Homo sapiens JMJD4 – 2-oxoglutarate and iron-dependent oxygenase JMJD4

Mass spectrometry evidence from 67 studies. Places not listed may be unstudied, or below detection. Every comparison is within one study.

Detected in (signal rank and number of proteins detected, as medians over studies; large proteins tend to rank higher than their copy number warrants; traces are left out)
- sperm	no. 2700 of 5000 (3 studies, 2700 to 3400)
- 2-cell embryo	no. 3500 of 6100 (1 study)
- RKO cells	no. 3900 of 7300 (2 studies, 3000 to 4800)
- Caco-2 cells	no. 3300 of 5200 (1 study)
- colorectal tumor	no. 4600 of 10000 (1 study)
- HEK293T cells	no. 4200 of 7500 (12 studies, middle half 2500 to 5000)
- cortical organoids	no. 3400 of 4900 (1 study)
- THP-1 cells	no. 3900 of 6100 (3 studies, 3000 to 4400)
- prostate cancer organoids	no. 4200 of 7100 (1 study)
- T-REx-293 cells	no. 4900 of 8900 (1 study)
- HEK293 cells	no. 4700 of 8200 (9 studies, middle half 4400 to 5500)
- T47D cells	no. 4100 of 5900 (1 study)
- WM239A cells	no. 4500 of 7200 (1 study)
- cancer cell lines	no. 4800 of 7300 (1 study)
- K562 cells	no. 4900 of 7700 (4 studies, 3800 to 5300)
- Flp-In 293 cells	no. 4900 of 7700 (1 study)
- Flp-In T-REx 293 cells	no. 5200 of 8300 (1 study)
- Jurkat cells	no. 5400 of 8800 (2 studies, 4400 to 6400)
- HT-1080 cells	no. 5300 of 8200 (1 study)
- cultured cancer cells	no. 5300 of 8300 (1 study)
- skin organoid epidermis	no. 4900 of 7100 (1 study)
- LNCaP cells	no. 5600 of 8800 (1 study)
- HEK293 Flp-In cells	no. 5500 of 8400 (1 study)
- Huh7 cells	no. 6700 of 11000 (1 study)
- lymphoma cell lines	no. 6300 of 9100 (1 study)
- PC-3 cells	no. 6200 of 9000 (1 study)
- 1321N1 cells	no. 6900 of 11000 (1 study)
- prostate cancer cells	no. 6600 of 9600 (1 study)
- LS180 cells	no. 7500 of 11000 (1 study)

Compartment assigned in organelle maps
- cytosol	HEK293 cells

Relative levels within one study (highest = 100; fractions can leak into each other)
- T47D cells 100, HCC38 cells 81, BT-20 cells 76, SUM149PT cells 72, down to MCF7 cells 56
- HCC2157 cells 100, SUM185PE cells 73, HCC1599 cells 73, MDA-MB-453 cells 66, down to MDA-MB-231 cells 45
- HEK293T cells 100, Jurkat cells 35, SK-N-AS cells 29, CAL-33 cells 19

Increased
- human HCT116 cells with auxin-inducible degron-tagged UPF1 | auxin-induced UPF1 depletion (18 h) vs DMSO | 1.6x (n=5)
- human Ff-I01 iPSCs differentiated into hepatocyte-like cells in 2D culture | day 21 of differentiation vs day 0 iPSCs | 2x (n=3)
- human OV231 ovarian cancer cells | wheldone (1 µM, 24 h) vs DMSO | 2.9x (n=3)
- human OV81.2 ovarian cancer cells | wheldone (1 µM, 24 h) vs DMSO | 1.6x (n=3)
- human OVCAR3 ovarian cancer cells | wheldone (1 µM, 24 h) vs DMSO | 3.2x (n=3)
- in vitro differentiated human SGBS adipocytes | 10 µM TBBPS vs DMSO (8 days) | 2x (n=4)

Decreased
- human HEK293 cells | CC-885 (1 µM, 24 h) vs DMSO | 1.4x (n=3)
- human HEK293T cells | chronic heat stress 39 °C for 1 day vs 37 °C, Hsp90α knockout | 1.5x (n=3)
- human HEK293T cells | chronic heat stress 39 °C for 4 days vs 37 °C, Hsp90α knockout | 1.6x (n=3)
- human HEK293T cells | chronic heat stress 39 °C for 1 day vs 37 °C, Hsp90β knockout | 1.8x (n=3)
- human HEK293T cells | chronic heat stress 39 °C for 4 days vs 37 °C, Hsp90β knockout | 1.9x (n=3)
- proliferative early-passage human IMR90 lung fibroblasts | DMAG-17 (3 days) vs untreated | 1.8x (n=3)
- H9 human embryonic stem cells differentiating into induced neurons by NGN2 induction | day 12 vs day 0 of neuronal differentiation | 1.4x (n=2)
- human K029A melanoma cells | pitavastatin (24 h) vs DMSO, in BRAF-inhibitor resistant cells | 1.4x (n=3)
- human LNCaP cells | compound T (48 h) vs DMSO | 2.1x (n=3)
- human MM.1S multiple myeloma cells | E14 (1 µM, 18 h) vs DMSO | 1.9x (n=4)
- human PC3 cells | compound T (48 h) vs DMSO | 1.8x (n=3)
- human SW620 colorectal adenocarcinoma cells vs human SW480 colorectal adenocarcinoma cells | SW620 vs SW480 cells | 1.6x (n=3)
- human THP-1 monocytic cells | 40 nM bis-HTE-dd-cGAMP for 18 h vs untreated | 1.6x (n=4)
- human U251 glioblastoma cells under continuous temozolomide treatment | temozolomide for 3 days vs untreated | 1.8x (n=5)

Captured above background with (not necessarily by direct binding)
- pull-downs from the cytoplasmic fraction of DSP-crosslinked human HEK293-F cells | anti-CCT3 IP vs mock IgG IP, cytoplasmic fraction | quantified only in cytoplasm CCT3 (n=4)

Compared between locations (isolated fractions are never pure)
- Homo sapiens CD4+ T cells | membrane/organelle fraction vs cytosol, resting cells | 2x lower (n=3)